# Mus musculus Farsb (Phenylalanine--tRNA ligase beta subunit) (entries 1 to 228 of 456)

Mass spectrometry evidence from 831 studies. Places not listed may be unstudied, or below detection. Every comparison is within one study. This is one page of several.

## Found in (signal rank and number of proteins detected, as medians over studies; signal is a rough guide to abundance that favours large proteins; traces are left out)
NSC-34 cells  rank 230 of 6300 (1 study)
N9 microglia  rank 230 of 6300 (1 study)
spermatocytes  rank 310 of 7000 (1 study)
pluripotent stem cells  rank 320 of 7000 (1 study)
lymph node T cells  rank 340 of 7000 (1 study)
KPK cells  rank 250 of 3700 (1 study)
spermatogonia  rank 330 of 5900 (2 studies, 300 to 350)
B16-F10 cells  rank 360 of 7400 (1 study)
MH22a cells  rank 380 of 6300 (1 study)
MIN6 cells  rank 380 of 5600 (2 studies, 330 to 430)
submandibular gland  rank 330 of 3900 (1 study)
forebrain excitatory neurons  rank 370 of 4700 (1 study)
LLC cells  rank 400 of 5500 (1 study)
neocortex  rank 400 of 5100 (1 study)
LM3 cells  rank 430 of 5800 (1 study)
testis  rank 420 of 5500 (8 studies, middle half 360 to 540)
neuroblastoma tumor  rank 520 of 8200 (2 studies, 470 to 560)
ML-1 cells  rank 480 of 7000 (1 study)
KP-1 cells  rank 340 of 3600 (1 study)
lung fibroblasts  rank 490 of 7100 (1 study)
IMG microglial cells  rank 510 of 7700 (2 studies, 380 to 650)
lens fiber cells  rank 280 of 2300 (1 study)
blood progenitor cells  rank 540 of 8300 (1 study)
cortical astrocytes  rank 480 of 6500 (1 study)
lacrimal gland  rank 230 of 1500 (1 study)
somites  rank 530 of 7500 (1 study)
B16 cells  rank 470 of 5600 (1 study)
activated B cells  rank 560 of 7800 (2 studies, 480 to 640)
anterior presomitic mesoderm  rank 560 of 7500 (1 study)
Ba/F3 cells  rank 450 of 4900 (3 studies, 350 to 670)
dorsal root ganglion  rank 570 of 7900 (3 studies, 270 to 670)
naive CD8+ T cells  rank 450 of 4700 (2 studies, 420 to 480)
induced regulatory T cells  rank 400 of 3800 (1 study)
reticulocytes  rank 300 of 2000 (1 study)
immortalized macrophages  rank 400 of 3400 (2 studies, 360 to 440)
embryonic stem cells  rank 480 of 4900 (26 studies, middle half 390 to 690)
Th17 cells  rank 470 of 4600 (2 studies, 460 to 480)
spleen B cells  rank 540 of 5900 (2 studies)
thymus  rank 620 of 7800 (3 studies, 520 to 1200)
cytotoxic T cells  rank 580 of 6600 (5 studies, 530 to 610)
bEnd.3 cells  rank 530 of 5300 (2 studies, 480 to 570)
pancreas  rank 500 of 4800 (4 studies, 200 to 600)
posterior presomitic mesoderm  rank 620 of 7400 (1 study)
BV-2 cells  rank 570 of 6000 (5 studies, 260 to 900)
preCFU-E bone marrow progenitors  rank 490 of 4400 (1 study)
T cells  rank 530 of 5100 (4 studies, 450 to 670)
cortical neurons (Mus musculus with West Nile virus)  rank 520 of 4800 (1 study)
CGR8 cells  rank 590 of 6000 (1 study)
lineage-negative bone marrow cells  rank 490 of 4000 (1 study)
spleen T cells  rank 450 of 3300 (1 study)
CD8+ T cells  rank 630 of 6500 (15 studies, middle half 520 to 850)
preosteoclasts  rank 590 of 5600 (1 study)
midbrain  rank 560 of 5100 (1 study)
γδT17 cells  rank 620 of 6100 (1 study)
B cells  rank 620 of 6000 (3 studies, 490 to 800)
skin fibroblasts  rank 600 of 5400 (1 study)
tenocytes  rank 650 of 6200 (1 study)
Th2 cells  rank 700 of 7200 (2 studies, 430 to 970)
neural retina  rank 670 of 6200 (2 studies, 510 to 820)
peritoneal mast cells  rank 580 of 4700 (1 study)
T-cell blasts  rank 560 of 4100 (1 study)
round spermatids  rank 680 of 6100 (2 studies, 300 to 1000)
head  rank 660 of 5800 (1 study)
MutuDC cells  rank 700 of 6400 (1 study)
BMA3.1A7 cells  rank 650 of 5500 (1 study)
oocytes  rank 540 of 3600 (4 studies, 240 to 1400)
immortalized bone marrow-derived macrophages  rank 600 of 4400 (5 studies, 360 to 640)
hepatoma cells  rank 840 of 8600 (1 study)
fibroblasts  rank 720 of 6400 (2 studies, 360 to 1100)
activated CD4+ T cells  rank 610 of 4600 (2 studies, 490 to 740)
alveolar macrophages  rank 580 of 4000 (1 study)
iKras PDAC cells  rank 660 of 5100 (1 study)
natural killer cells  rank 620 of 4600 (2 studies, 510 to 730)
lens  rank 510 of 3100 (2 studies, 460 to 560)
preMegE bone marrow progenitors  rank 600 of 4200 (1 study)
gastruloids  rank 670 of 5000 (1 study)
blastocyst  rank 620 of 4300 (4 studies, 390 to 840)
spinal cord neural stem cells  rank 700 of 5400 (1 study)
Pfa1 cells  rank 610 of 4100 (1 study)
spleen  rank 760 of 6300 (12 studies, middle half 610 to 1000)
sublingual gland  rank 600 of 3900 (1 study)
late 2-cell embryo  rank 700 of 5200 (2 studies, 690 to 710)
activated splenocytes  rank 690 of 5000 (1 study)
embryonic cerebral cortex  rank 770 of 6200 (2 studies, 690 to 850)
late 1-cell embryo  rank 710 of 5200 (2 studies, 700 to 730)
muscle  rank 580 of 3500 (2 studies, 440 to 730)
reprogrammed hepatocytes  rank 610 of 3800 (1 study)
RAW264.7 cells (Mus musculus with Streptococcus suis)  rank 520 of 2800 (1 study)
Paneth cells  rank 670 of 4600 (1 study)
cultured hippocampal neurons  rank 660 of 4400 (1 study)
thalamus  rank 940 of 8800 (1 study)
pancreatic cancer cells  rank 850 of 7100 (1 study)
pancreatic islets  rank 770 of 5700 (6 studies, 460 to 1100)
hippocampal neurons  rank 870 of 7300 (2 studies, 750 to 990)
prefrontal cortex  rank 770 of 5600 (4 studies, 420 to 1100)
cancer-associated fibroblasts  rank 760 of 5500 (1 study)
large intestine  rank 880 of 7300 (1 study)
primary hepatocytes  rank 730 of 4900 (2 studies, 710 to 750)
E0771 cells  rank 810 of 6000 (1 study)
AML cells  rank 780 of 5600 (1 study)
Hoxb8-FL cells  rank 540 of 2600 (1 study)
type II pneumocytes  rank 420 of 1600 (1 study)
retinal progenitor cells  rank 730 of 4700 (1 study)
C2C12 cells  rank 830 of 6100 (2 studies, 780 to 880)
J774A.1 cells  rank 820 of 5900 (1 study)
RAW264.7 cells  rank 750 of 4900 (5 studies, 460 to 1900)
embryo  rank 780 of 5400 (2 studies, 580 to 990)
macrophages  rank 790 of 5500 (2 studies, 770 to 820)
Paneth cells (Mus musculus with Salmonella enterica)  rank 730 of 4600 (1 study)
MII oocytes  rank 780 of 5200 (3 studies, 780 to 1200)
Neuro-2a cells  rank 780 of 5200 (4 studies, 460 to 1100)
liver sinusoidal endothelial cells  rank 870 of 6500 (1 study)
CLU177 cells  rank 700 of 4100 (1 study)
CD4+ T cells  rank 850 of 6100 (9 studies, middle half 790 to 990)
cone photoreceptors  rank 360 of 1100 (1 study)
cultured microglia  rank 920 of 7000 (1 study)
NIH-3T3 cells  rank 710 of 4300 (9 studies, middle half 520 to 870)
CT26 cells  rank 500 of 2100 (1 study)
cortical neurons  rank 770 of 4900 (9 studies, middle half 680 to 1100)
colon (Mus musculus with Citrobacter rodentium)  rank 760 of 4700 (1 study)
AML12 cells  rank 710 of 4100 (3 studies, 680 to 1500)
mIMCD-3 cells  rank 800 of 5100 (2 studies, 730 to 860)
Hoxb8 progenitor cells  rank 770 of 4800 (1 study)
leukemia stem cells  rank 870 of 6100 (2 studies, 860 to 880)
bone marrow pro/pre-B cells  rank 730 of 4200 (1 study)
osteoclasts  rank 660 of 3400 (1 study)
spinal cord stem cell cultures  rank 810 of 4900 (1 study)
hippocampal CA pyramidal cell layer  rank 710 of 3800 (1 study)
Hoxb8-derived macrophages  rank 830 of 5100 (2 studies, 770 to 890)
glomeruli  rank 1200 of 9700 (1 study)
primary neurons  rank 1100 of 9200 (1 study)
peritoneal macrophages  rank 970 of 6800 (1 study)
embryo head  rank 1000 of 7400 (1 study)
gastrocnemius muscle  rank 720 of 3800 (4 studies, 360 to 1300)
lung tumor  rank 830 of 5000 (2 studies, 490 to 1200)
naive CD4+ T cells  rank 700 of 3500 (4 studies, 490 to 1200)
NCU10K cells  rank 710 of 3600 (1 study)
MEF cells  rank 860 of 5100 (1 study)
retina  rank 670 of 3000 (16 studies, middle half 360 to 940)
kidney medullary cells  rank 790 of 4200 (1 study)
peritoneal exudate cells  rank 840 of 4700 (1 study)
peripheral nerve  rank 660 of 2900 (1 study)
marginal zone B cells  rank 860 of 4900 (1 study)
splenic marginal zone B cells  rank 860 of 4900 (1 study)
colon epithelium (Mus musculus with Citrobacter rodentium)  rank 980 of 6300 (1 study)
podocytes  rank 920 of 5500 (2 studies, 780 to 1100)
small cell lung cancer cells  rank 950 of 5700 (1 study)
sperm  rank 810 of 4200 (3 studies, 550 to 1500)
neural progenitor cells  rank 610 of 2400 (3 studies, 560 to 780)
muscle-tendon junction  rank 740 of 3400 (1 study)
cardiomyocytes  rank 790 of 3900 (2 studies, 660 to 920)
cortical cultures  rank 820 of 4200 (1 study)
cortical thymic epithelial cells  rank 690 of 2900 (1 study)
colon epithelial cells  rank 880 of 4700 (5 studies, 610 to 1600)
alveolar type 2 cells  rank 790 of 3700 (1 study)
jejunum  rank 960 of 5400 (3 studies, 960 to 3700)
cortico-hippocampal neurons  rank 810 of 3800 (1 study)
bone marrow  rank 880 of 4400 (4 studies, 660 to 1000)
ovary  rank 1100 of 6900 (2 studies, 800 to 1400)
gonadal adipose tissue  rank 1100 of 6400 (1 study)
intestinal organoids  rank 900 of 4600 (3 studies, 730 to 980)
liver  rank 900 of 4500 (93 studies, middle half 760 to 1100)
distal colon  rank 1000 of 6000 (1 study)
kidney tubules  rank 1100 of 6100 (2 studies, 920 to 1200)
thoracic aorta  rank 1200 of 7900 (1 study)
embryonic fibroblasts  rank 960 of 4800 (26 studies, middle half 760 to 1200)
pancreatic cancer organoids  rank 980 of 5100 (1 study)
proximal colon  rank 1100 of 5900 (1 study)
pericytes  rank 980 of 5000 (1 study)
neural stem cells  rank 830 of 3600 (4 studies, 760 to 910)
quadriceps muscle  rank 780 of 3100 (3 studies, 720 to 1100)
hepatocellular carcinoma tumor  rank 460 of 1100 (1 study)
kidney glomerulus  rank 1300 of 8800 (1 study)
cardiac outflow tract  rank 1100 of 6200 (1 study)
kidney  rank 1000 of 5100 (25 studies, middle half 920 to 1300)
lymph node fibroblastic reticular cells  rank 740 of 2800 (1 study)
gastric epithelial cells  rank 940 of 4400 (1 study)
primary myoblasts  rank 1000 of 5000 (2 studies, 680 to 1300)
dentate gyrus granule cell layer  rank 870 of 3700 (1 study)
cortical cultures (Mus musculus with Human alphaherpesvirus 1)  rank 910 of 4100 (1 study)
forearm bone  rank 1100 of 6400 (1 study)
intestine  rank 1300 of 7600 (3 studies, 780 to 3000)
muscle stem cells  rank 1100 of 5900 (2 studies, 860 to 1300)
lung neutrophils  rank 910 of 4000 (2 studies, 750 to 1100)
lung adenocarcinoma cells  rank 1100 of 5500 (1 study)
spinal cord macrophages  rank 1300 of 8400 (1 study)
liver endothelial cells  rank 930 of 4100 (1 study)
4-cell embryo  rank 660 of 2000 (3 studies, 650 to 980)
forebrain  rank 1000 of 4700 (2 studies, 860 to 1200)
dorsal root ganglion macrophages  rank 640 of 1900 (1 study)
Pfa1 embryonic fibroblasts  rank 650 of 1900 (1 study)
microglia  rank 1100 of 5600 (10 studies, middle half 990 to 1300)
triceps brachii muscle  rank 670 of 2000 (1 study)
adipose tissue  rank 1200 of 6500 (1 study)
MPC3 cells  rank 750 of 2500 (1 study)
cortical projection neurons  rank 570 of 1400 (1 study)
bone marrow monocytes  rank 960 of 4100 (1 study)
TtT/GF cells  rank 670 of 2000 (1 study)
8-cell embryo  rank 740 of 2400 (3 studies, 520 to 830)
small intestine  rank 1200 of 6000 (2 studies, 840 to 1500)
femur  rank 1200 of 6200 (1 study)
hematopoietic progenitor cells  rank 1300 of 6600 (1 study)
prostate  rank 860 of 3100 (2 studies, 820 to 910)
brain endothelial cells  rank 1000 of 4300 (5 studies, 170 to 2200)
skeletal muscle  rank 900 of 3300 (15 studies, middle half 770 to 1200)
pelvis  rank 1200 of 6100 (1 study)
bone marrow-derived macrophages  rank 940 of 3600 (13 studies, middle half 820 to 1000)
cerebral cortex  rank 1100 of 4500 (15 studies, middle half 770 to 1300)
morula  rank 640 of 1600 (3 studies, 510 to 810)
subcutaneous white adipose tissue  rank 1200 of 6100 (3 studies, 1100 to 1900)
3T3-L1 adipocytes  rank 870 of 3000 (1 study)
left atrium  rank 1200 of 5300 (2 studies, 970 to 1400)
bone marrow-derived dendritic cells (Mus musculus with Murine coronavirus)  rank 810 of 2600 (1 study)
brain  rank 1100 of 5000 (43 studies, middle half 780 to 1300)
hippocampus  rank 1100 of 4200 (43 studies, middle half 850 to 1300)
splenic red pulp macrophages  rank 1300 of 6400 (1 study)
ileum  rank 1000 of 3800 (2 studies, 980 to 1000)
mammary tumor cells  rank 850 of 2800 (2 studies, 550 to 1200)
brainstem  rank 1100 of 5000 (2 studies, 1100 to 1200)
stomach  rank 1400 of 7700 (3 studies, 890 to 1500)
brown adipose tissue  rank 1100 of 4300 (11 studies, middle half 910 to 1300)
colon  rank 950 of 3300 (12 studies, middle half 900 to 1100)
Y1 cells  rank 970 of 3400 (1 study)
inhibitory forebrain neurons  rank 1000 of 3800 (1 study)
hippocampal slice culture  rank 700 of 1800 (1 study)
tail tendon  rank 810 of 2300 (1 study)
cardiac endothelial cells  rank 780 of 2100 (1 study)
epididymal white adipose tissue  rank 1200 of 5500 (4 studies, 920 to 1900)